== COG1, Conserved oligomeric Golgi complex subunit 1, Saccharomyces cerevisiae ==

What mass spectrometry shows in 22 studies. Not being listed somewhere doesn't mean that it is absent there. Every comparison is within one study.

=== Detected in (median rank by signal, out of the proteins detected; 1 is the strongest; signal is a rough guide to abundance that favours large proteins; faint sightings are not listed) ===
cultured cells [rank 2300 of 3700 (21 studies, middle half 1900 to 2600)]

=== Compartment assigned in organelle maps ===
golgi apparatus [yeast cells]
Golgi apparatus [yeast cells]

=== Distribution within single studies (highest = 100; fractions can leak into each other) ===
fractions of cultured cells: 24,000 g pellet 100, 12,000 g pellet 69, 78,000 g pellet 51, 6,000 g pellet 26, down to 3,000 g pellet 12

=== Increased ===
nitrogen limitation (C/N 50) vs carbon limitation — Saccharomyces cerevisiae chemostat cultures at dilution rate 0.2 per hour — 1.7-fold (n=2)
42 °C for 30 min vs 25 °C, Hsf1-depleted Msn2/4-deleted cells — Saccharomyces cerevisiae anchor-away strain cells — 1.6-fold (n=3)